CMPF

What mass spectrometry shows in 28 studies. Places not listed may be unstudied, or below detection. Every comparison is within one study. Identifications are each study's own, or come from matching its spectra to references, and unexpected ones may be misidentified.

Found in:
- blood plasma (Homo sapiens); 15 studies
- blood serum (Homo sapiens); 6 studies
- urine (Homo sapiens); 2 studies
- blood serum (Homo sapiens with Plasmodium falciparum); 1 study
- intestinal lumen (Homo sapiens); 1 study
- stool (Homo sapiens); 1 study
- thyroid (Homo sapiens); 1 study
- cerebrospinal fluid (Homo sapiens); 1 study
- blood plasma (Mus musculus); 1 study
- liver (Mus musculus); 1 study
- blood plasma (Rattus norvegicus); 1 study
- feces (microbial community with Homo sapiens); 1 study

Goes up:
- feces of infants and young children; age 24 months vs birth: 11x (n=40)